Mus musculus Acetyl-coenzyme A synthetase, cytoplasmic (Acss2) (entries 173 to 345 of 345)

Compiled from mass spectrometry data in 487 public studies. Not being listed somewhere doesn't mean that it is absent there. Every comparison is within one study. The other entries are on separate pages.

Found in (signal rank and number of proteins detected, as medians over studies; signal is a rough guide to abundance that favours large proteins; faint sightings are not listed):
- retinal progenitor cells; rank 3200 of 4700 (1 study)
- RAW264.7 cells; rank 3600 of 5700 (2 studies, 3500 to 3600)
- neocortex; rank 3400 of 5100 (1 study)
- liver sinusoidal endothelial cells; rank 3800 of 6500 (1 study)
- B cells; rank 3900 of 6800 (2 studies, 3400 to 4500)
- tenocytes; rank 3800 of 6200 (1 study)
- cortical neurons; rank 3800 of 6000 (5 studies, 2800 to 4700)
- B16 cells; rank 3700 of 5600 (1 study)
- peritoneal macrophages; rank 4100 of 6800 (1 study)
- MIN6 cells; rank 4600 of 8300 (1 study)
- fibroblasts; rank 4500 of 7900 (1 study)
- Th2 cells; rank 4300 of 7200 (2 studies, 3800 to 4800)
- Hepa 1-6 cells; rank 4500 of 7800 (1 study)
- MutuDC cells; rank 4200 of 6400 (1 study)
- embryonic fibroblasts; rank 4400 of 6400 (7 studies, 2000 to 5200)
- hematopoietic progenitor cells; rank 4500 of 6600 (1 study)
- mammary xenograft tumor (Homo sapiens with Mus musculus); rank 5100 of 8100 (1 study)
- B16-F10 cells; rank 4900 of 7400 (1 study)
- BV-2 cells; rank 5400 of 8100 (1 study)
- spinal cord macrophages; rank 5500 of 8400 (1 study)
- hepatoma cells; rank 5900 of 8600 (1 study)

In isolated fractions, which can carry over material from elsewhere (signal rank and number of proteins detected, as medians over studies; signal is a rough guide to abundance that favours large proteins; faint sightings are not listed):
- brain and spinal cord, myelin; rank 370 of 4400 (1 study)
- primary hepatocytes, culture medium; rank 330 of 2900 (1 study)
- liver, nuclear extract; rank 620 of 6500 (1 study)
- liver, cytoplasm; rank 670 of 6600 (1 study)
- liver, post-nuclear supernatant; rank 610 of 3800 (1 study)
- intestinal organoids, mitochondria; rank 800 of 2700 (1 study)
- liver, membranes; rank 960 of 3500 (1 study)
- brain endothelial cells, extracellular vesicles; rank 1200 of 4900 (1 study)
- heart left ventricle, soluble fraction; rank 1400 of 5500 (1 study)
- kidney, nuclear extract; rank 1700 of 7200 (1 study)
- hippocampus, cytosol; rank 1800 of 7800 (1 study)
- cerebral cortex, cytosol; rank 2200 of 8200 (1 study)
- cerebral cortex, synaptoneurosomes; rank 2400 of 8600 (1 study)
- bone marrow, cytoplasm; rank 2300 of 8000 (1 study)

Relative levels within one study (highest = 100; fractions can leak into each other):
- kidney 100, liver 88, skeletal muscle 75, spleen 47, down to heart 35
- liver 100, kidney 94, brain 33
- kidney 100, thymus 92, spleen 57, lung 32
- liver 100, kidney 58, brain 22
- kidney 100, large intestine 62, liver 54, subcutaneous white adipose tissue 46, down to brain 21
- sciatic nerve 100, dorsal root ganglion 99, dorsal spinal cord 76, paw skin 37
- fractions of neural stem cells: cytosol 100, whole 47, nucleus 14

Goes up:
- trametinib plus nintedanib (3 days) vs untreated [secreted proteins in concentrated culture supernatant of mouse 9091 pancreatic cancer cells]: 5.8x (n=3)
- Myc knockout vs control [splenic follicular B cells from mice, sorted and activated in culture with anti-IgM and IL-4 for 24 h]: 1.7x (n=3)
- MYCi361 vs untreated, both activated [primary B cells from mouse lymph nodes]: 2.5x (n=3)
- TLR9 ligand added vs none, in wild-type B cells stimulated with anti-IgM and anti-CD40 [splenic CD23+ B cells from mice, purified and stimulated in vitro]: 1.9x (n=4)
- TLR9 ligand added vs none, in Rock1 knockout B cells stimulated with anti-IgM and anti-CD40 [splenic CD23+ B cells from mice, purified and stimulated in vitro]: 1.8x (n=4)
- quizartinib (24 h) vs untreated [mouse Ba/F3 cells expressing FLT3-ITD with the insertion in the juxtamembrane domain]: 2.1x (n=4)
- quizartinib (24 h) vs untreated [mouse Ba/F3 cells expressing FLT3-ITD with the insertion in the tyrosine kinase domain]: 1.7x (n=4)
- midostaurin (100 nM, 24 h) vs untreated [subcellular fractions of mouse Ba/F3 cells expressing FLT3-ITD in the juxtamembrane domain]: 2.5x (n=3)
- voluntary wheel running vs sedentary, female mice at ZT4 [biceps femoris muscle of young mice]: 1.7x (n=3)
- methyl beta-cyclodextrin (24 h) vs vehicle [membrane fraction of bone marrow cells from INR leukemic mice cultured ex vivo]: 1.6x (n=3)
- 4 weeks vs 1 week of age [brain of C57BL/6J mice]: 1.7x (n=9)
- Igf2 GGCT motif deletion vs wild type [C2C12 mouse myoblast cell lysates]: 2.1x
- Dot1l knockout vs wild type [mouse CD8 T cells activated and expanded in culture for 8 days]: 1.7x (n=4)
- PD0325901 only (CHIR99021 withdrawn) for 3 days vs 2iL [mouse E14Tg2a embryonic stem cells]: 1.5x (n=3)
- COX10 knockout vs wild type [gastrocnemius muscle of adult male mice]: 2x (n=3)
- day 4 neutrophils vs day 0 progenitors, control cells [neutrophils differentiated from mouse Hoxb8 cells for 4 days vs mouse Hoxb8 cell-derived progenitors, before differentiation]: 2.6x (n=3)
- differentiated enterocyte-like state (Wnt inhibition with IWP-2) vs crypt-like state (Wnt stimulation with CHIR99021) [mini-gut organoids grown from mouse Lgr5+ intestinal stem cells in Matrigel]: 2x (n=3)
- differentiated (Wnt inhibition, IWP-2) vs crypt-like (Wnt stimulation, CHIR99021) [mini-gut organoids grown in Matrigel from mouse Lgr5+ intestinal stem cells]: 2x (n=3)
- 4 weeks vs 1 week of age [kidney of C57BL/6J mice]: 2.8x (n=10)
- Coasy ASO vs control ASO, both on CDAHFD [liver of mice]: 2x (n=6)
- NRF1 knockout vs control [liver of adult C57BL/6 mice]: 2.3x (n=12)
- 4 weeks vs 1 week of age [liver of C57BL/6J mice]: 15x (n=10)
- lanifibranor (30 mg/kg, 21 days) vs vehicle [liver of female Lal-/- (lysosomal acid lipase-deficient) mice]: 2.9x (n=4)
- 30 °C vs 22 °C housing, both on fast food-mimicking diet for 16 weeks [liver of adult male mice]: 1.7x (n=7)
- 450 mOsm/l medium vs 350 mOsm/l control, both at 37 °C [quiescent primary lung fibroblasts from mice, grown to confluence in culture]: 1.3x (n=2)
- Neisseria OMVs (50 µg/mL, 24 h) vs PBS [mouse macrophages in culture]: 1.6x (n=3)
- IL-4 and IL-33 vs untreated [cultured primary mouse mast cells]: 1.7x (n=4)
- IgE, IL-4 and IL-33 vs untreated [cultured primary mouse mast cells]: 1.6x (n=4)
- cold (5 °C) vs thermoneutral (30 °C), 3 weeks [subcutaneous white adipose tissue of male C57BL/6J mice]: 3.3x (n=5)
- Pax6+/- mutant vs Pax6+/+ control, basal tears [tears of adult female mice]: 1.6x (n=5)
- 5% protein vs 20% protein diet, both high-carbohydrate, wild type [white adipose tissue of mice]: 1.8x (n=4)

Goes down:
- Lactobacillus reuteri lysate vs untreated, day 8 of differentiation [3T3-L1 adipocytes differentiated in culture]: 2.2x (n=4)
- LPS + IL-4 stimulation vs naive [primary B cells from mouse lymph nodes, activated in culture]: 2.1x (n=3)
- activated vs naive [primary B cells from mouse lymph nodes]: 5.8x (n=3)
- LPS and IL-4 (24 h) vs naive [CD19+ B cells sorted from lymph nodes of adult C57BL/6 mice]: 2x (n=3)
- anti-CD40 (40 h) vs naive [B cells purified from lymph nodes of adult C57BL/6 mice]: 2.3x (n=3)
- anti-CD40 + IL-4 (40 h) vs naive [B cells purified from lymph nodes of adult C57BL/6 mice]: 3.4x (n=3)
- anti-IgM (40 h) vs naive [B cells purified from lymph nodes of adult C57BL/6 mice]: 9.6x (n=3)
- anti-IgM + anti-CD40 (40 h) vs naive [B cells purified from lymph nodes of adult C57BL/6 mice]: 6.9x (n=3); this study has 2 more such comparisons
- GATA-2 -77 enhancer mutant vs wild type [FACS-sorted blood progenitor cells from mice]: 5.2x (n=3)
- high-fat diet vs normal chow diet [interscapular brown adipose tissue of mice]: 2.9x (n=4)
- 12 weeks high-fat diet vs chow diet, in wild type [brown adipose tissue of mice]: 3.4x (n=4)
- Emc3 knockout vs floxed control [brown adipose tissue of mice]: 1.8x (n=3)
- CD3/CD28 activation for 24 h vs non-stimulated, empty vector [primary CD4+ T cells from mice transduced with an empty vector]: 2.2x (n=4)
- CD3/CD28 activation for 48 h vs non-stimulated, empty vector [primary CD4+ T cells from mice transduced with an empty vector]: 3.7x (n=4)
- CD3/CD28 stimulation for 48 h vs not stimulated, Foxk1 knockout [CD8+ T cells from wild-type mice]: 5.1x (n=4)
- wild-type C. rodentium-attached cells (6 dpi) vs uninfected [EpCAM+ colonic epithelial cells sorted from distal colon of C57BL/6 mice]: 3.3x (n=3)
- CRM12 C. rodentium-attached cells (6 dpi) vs uninfected [EpCAM+ colonic epithelial cells sorted from distal colon of C57BL/6 mice]: 2.9x (n=3)
- C. rodentium-attached vs non-attached cells, CRM12 infection at 6 dpi [EpCAM+ colonic epithelial cells sorted from distal colon of C57BL/6 mice]: 1.4x (n=3)
- Usp30 knockout vs wild type, IL-2 maintained [in vitro activated cytotoxic T lymphocytes from mouse, maintained in IL-2]: 1.9x (n=4)
- Usp30 knockout vs wild type, both restimulated with anti-CD3 for 4.5 h [in vitro activated cytotoxic T lymphocytes from mouse, maintained in IL-2]: 1.7x (n=4)
- Usp30 knockout vs wild type, both restimulated with anti-CD3 for 4.5 h plus cycloheximide [in vitro activated cytotoxic T lymphocytes from mouse, maintained in IL-2]: 1.7x (n=4)
- CYLD-deficient vs wild-type, day 3 of reprogramming [mouse embryonic fibroblasts and early iPSC colonies during reprogramming with Yamanaka factors]: 1.9x (n=3)
- CYLD-deficient vs wild-type, day 4 of reprogramming [mouse embryonic fibroblasts and early iPSC colonies during reprogramming with Yamanaka factors]: 2.5x (n=3)
- day 3 vs day 0 of reprogramming, CYLD-deficient [mouse embryonic fibroblasts and early iPSC colonies during reprogramming with Yamanaka factors]: 2.5x (n=3)
- 48 h of epiblast-like cell induction vs untreated [mouse embryonic stem cells (E14TG2a) differentiated towards epiblast-like cells]: 2.5x (n=4)
- serum/LIF steady state vs 2iL ground state [mouse E14Tg2a embryonic stem cells]: 3.6x (n=3)
- 2iL to serum/LIF for 1 day vs 2iL [mouse E14Tg2a embryonic stem cells]: 2.1x (n=3)
- 2iL to serum/LIF for 3 days vs 2iL [mouse E14Tg2a embryonic stem cells]: quantified only in 2iL ground state (n=3)
- 2iL to serum/LIF for 7 days vs 2iL [mouse E14Tg2a embryonic stem cells]: 2.7x (n=3)
- XO vs XX wild type [female 1.8 XX mouse embryonic stem cells]: 1.9x (n=6)
- Klhl13 and Dusp9 heterozygous deletion vs XX wild type [female 1.8 XX mouse embryonic stem cells]: 1.6x (n=6)
- 4 weeks high-fat diet then 4 weeks chow vs 8 weeks regular chow [epididymal visceral white adipose tissue of mice]: 2.1x (n=5)
- 72 h vs 0 h [mouse embryonic stem cell-derived gastruloids]: quantified only in 0 h (n=3)
- 96 h vs 0 h [mouse embryonic stem cell-derived gastruloids]: 1.5x (n=3)
- wild-type Citrobacter rodentium infection vs uninfected [intestinal epithelial cells isolated from the colon of mice]: 1.8x (n=2)
- unilateral ureteral obstruction vs sham operation [kidney of adult mice]: 25x (n=5)
- Slc6a6 (TauT) knockout vs wild type [Lin-negative leukemia stem cells sorted from spleens of leukemic mice]: 1.6x (n=5)
- CDAHFD vs regular chow [liver of mice]: 2.7x (n=6)
- 2% cholesterol vs none, both Coasy ASO on CDAHFD [liver of mice]: 2.6x (n=6)
- MYC-driven hepatocellular carcinoma (MYC on) vs normal liver (MYC off) [liver of LAP-tTA/tetO-MYC mice]: 2.5x (n=9)
- HPRT1 DsiRNA lipid nanoparticles vs no lipid nanoparticles, wild type [liver of mice]: 1.6x (n=3)
- high-fat diet vs chow diet, both vehicle-treated [liver tissue of adult male C57BL/6N mice on a high-fat diet vs liver tissue of adult male C57BL/6N mice on a chow diet]: 1.7x (n=3)
- high-fat diet alternating with ketogenic diet vs high-fat diet alone [liver of adult male C57BL/6J mice]: 2.4x (n=2)
- hepatocyte Tsc1 knockout with RagA GTP vs wild type [livers of adult female mice after 24 h fasting]: 1.4x (n=4)
- advanced NASH (fibrotic) vs normal [liver of mice]: 2x (n=8)
- high-fat diet vs regular chow diet, 6 months [liver of Ldlr-deficient mice]: 1.7x (n=6)
- liver-specific Lonp1 knockout vs wild type [liver of mice]: 2.2x (n=3)
- long-acting glucagon analogue vs vehicle, chow diet [liver of mice]: 2x (n=4)
- partial hepatectomy vs control [liver of mice]: 1.6x (n=7)
- high-fat diet vs low-fat diet [liver of mice]: 2x (n=5)
- high-fat diet vs normal chow diet [liver of mice]: 2x (n=8)
- low arginine vs normal arginine medium, both with GCN2iB [mouse MBEC4 brain microvascular endothelial cells]: 1.6x (n=3)
- tirapazamine-resistant subline (kept in 5 µM tirapazamine) vs parental line [mouse MH22a hepatoma cells]: 1.5x (n=3)
- 24 h activation with anti-CD3/CD28 vs resting, young mice [naive CD4+ T cells purified from spleens of mice]: 2.6x (n=3)
- postnatal day 5 vs day 2 [oocytes isolated from mouse ovaries]: 2.2x (n=6)
- postnatal day 15 vs day 10 [oocytes isolated from mouse ovaries]: 1.6x (n=6)
- IL-4 (48 h) vs untreated [mouse RAW264.7 macrophage cell line]: 2.3x (n=3, technical repeats)
- 14-week-old vs 4-week-old females [sciatic nerve of C57BL/6J mice]: 1.6x (n=3)
- spared nerve injury vs sham surgery, 14 days after [sciatic nerve of 4-week-old male mice]: 1.6x (n=6)
- high-fat diet in low responders vs control diet [subcutaneous white adipose tissue of adult male C57BL/6 mice]: 1.6x (n=5)

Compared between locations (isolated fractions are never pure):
- isolated brain endothelial cells vs full brain tissue [Mus musculus]: 2x lower (n=4)
- GFP-positive interneurons vs GFP-negative cells, both sham [Mus musculus]: 1.6x lower (n=6)
- distal vs proximal colon epithelium [Mus musculus]: 2.1x higher (n=4)
- kidney vs brain [Mus musculus]: 2.8x higher (n=2)
- kidney vs brain [Mus musculus]: 2.6x higher (n=2)
- kidney vs liver, ZT4 [Mus musculus nuclear extract]: 3.1x lower (n=3)
- kidney vs liver, ZT7 [Mus musculus nuclear extract]: 2.6x lower (n=3)
- kidney vs liver, ZT10 [Mus musculus nuclear extract]: 2.9x lower (n=3)
- Lgr5-high cells vs Lgr5-low cells [Mus musculus]: 1.5x higher (n=12)
- lobule layer 8 vs lobule layer 1 [hepatocytes sorted by CD73 and E-cadherin from mouse liver]: 1.5x higher (n=5)
- liver vs brain [Mus musculus]: 3x higher (n=2)
- liver vs brain [Mus musculus]: 4.4x higher (n=2)
- lung vs kidney [Mus musculus]: 3.2x lower (n=3)
- lung vs liver, ZT7 [Mus musculus nuclear extract]: 14x lower (n=3)
- lung vs liver, ZT10 [Mus musculus nuclear extract]: 35x lower (n=3)
- nucleus vs whole cell input [mouse neural stem cells]: 3.1x lower (n=4)
- nucleus vs cytosol [mouse neural stem cells]: 7.1x lower (n=4)

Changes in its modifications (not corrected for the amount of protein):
- S263 phosphorylation (Q9QXG4): dexamethasone vs untreated, both insulin-stimulated [mouse 3T3-L1 adipocytes differentiated in culture]: 2.7x lower (n=4)
- S263 phosphorylation (Q9QXG4): TNF vs untreated, both insulin-stimulated [mouse 3T3-L1 adipocytes differentiated in culture]: 1.8x lower (n=4)
- S263 phosphorylation (Q9QXG4): dexamethasone vs untreated, both unstimulated [mouse 3T3-L1 adipocytes differentiated in culture]: 3x lower (n=4)
- S263 phosphorylation (Q9QXG4): TNF vs untreated, both unstimulated [mouse 3T3-L1 adipocytes differentiated in culture]: 2.5x lower (n=4)
- S263 phosphorylation (Q9QXG4): EPO vs untreated, wild-type JAK2 [mouse Ba/F3 pro-B cells expressing JAK2]: 1.7x higher (n=4)
- S263 phosphorylation (Q9QXG4): 72 h of epiblast-like cell induction vs untreated [mouse embryonic stem cells (E14TG2a) differentiated towards epiblast-like cells]: 3x lower (n=4)
- S263 phosphorylation (Q9QXG4): long-acting glucagon analogue vs vehicle, chow diet [liver of mice]: 2.7x lower (n=4)
- S263 phosphorylation (Q9QXG4): 450 mOsm/l medium vs 350 mOsm/l control, both at 37 °C [quiescent primary lung fibroblasts from mice, grown to confluence in culture]: 1.5x higher (n=2)
- S267 phosphorylation (Q9QXG4): dexamethasone vs untreated, both insulin-stimulated [mouse 3T3-L1 adipocytes differentiated in culture]: 3x lower (n=4)
- S267 phosphorylation (Q9QXG4): TNF vs untreated, both insulin-stimulated [mouse 3T3-L1 adipocytes differentiated in culture]: 2.1x lower (n=4)
- S267 phosphorylation (Q9QXG4): TNF vs untreated, both unstimulated [mouse 3T3-L1 adipocytes differentiated in culture]: 2.7x lower (n=4)
- S267 phosphorylation (Q9QXG4): Ybx1 shRNA knockdown vs non-targeting shRNA [mouse Ba/F3 pro-B cells expressing JAK2 V617F]: 2.7x higher (n=4)
- S267 phosphorylation (Q9QXG4): 72 h of epiblast-like cell induction vs untreated [mouse embryonic stem cells (E14TG2a) differentiated towards epiblast-like cells]: 4.7x lower (n=4)
- S267 phosphorylation (Q9QXG4): long-acting glucagon analogue vs vehicle, chow diet [liver of mice]: 2.6x lower (n=4)
- S30 phosphorylation (Q9QXG4): dexamethasone vs untreated, both insulin-stimulated [mouse 3T3-L1 adipocytes differentiated in culture]: 3.3x lower (n=4)
- S30 phosphorylation (Q9QXG4): TNF vs untreated, both insulin-stimulated [mouse 3T3-L1 adipocytes differentiated in culture]: 2.5x lower (n=4)
- S30 phosphorylation (Q9QXG4): dexamethasone vs untreated, both unstimulated [mouse 3T3-L1 adipocytes differentiated in culture]: 3.1x lower (n=4)
- S30 phosphorylation (Q9QXG4): TNF vs untreated, both unstimulated [mouse 3T3-L1 adipocytes differentiated in culture]: 3.1x lower (n=4)
- S30 phosphorylation (Q9QXG4): EPO vs untreated, wild-type JAK2 [mouse Ba/F3 pro-B cells expressing JAK2]: 7.8x higher (n=4)
- S30 phosphorylation (Q9QXG4): 72 h of epiblast-like cell induction vs untreated [mouse embryonic stem cells (E14TG2a) differentiated towards epiblast-like cells]: 3.2x lower (n=4)
- S30 phosphorylation (Q9QXG4): cisplatin (5 µM, 4 h) vs untreated [mouse embryonic stem cells grown in SILAC medium]: 2x higher (n=6)
- S30 phosphorylation (Q9QXG4): long-acting glucagon analogue vs vehicle, chow diet [liver of mice]: 2.1x lower (n=4)
- S30 phosphorylation (Q9QXG4): 450 mOsm/l medium vs 350 mOsm/l control, both at 37 °C [quiescent primary lung fibroblasts from mice, grown to confluence in culture]: 1.4x higher (n=2)